== Homo sapiens PTRF (Polymerase I and transcript release factor) ==

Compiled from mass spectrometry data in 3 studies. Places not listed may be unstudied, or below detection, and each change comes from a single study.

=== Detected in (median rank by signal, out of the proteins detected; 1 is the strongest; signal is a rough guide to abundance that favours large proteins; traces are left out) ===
• gingiva — #320 of 1400 (1 study)

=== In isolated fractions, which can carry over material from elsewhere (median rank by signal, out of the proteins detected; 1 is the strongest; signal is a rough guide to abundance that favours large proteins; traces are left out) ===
• glomerulus, extracellular matrix-enriched fraction — #260 of 1100 (1 study)

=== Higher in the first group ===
• pancreatic cells differentiated in vitro from human embryonic stem cell line HUES8 | day 59 duct-like organoids vs day 13 pancreatic progenitors | 1.4-fold (n=3)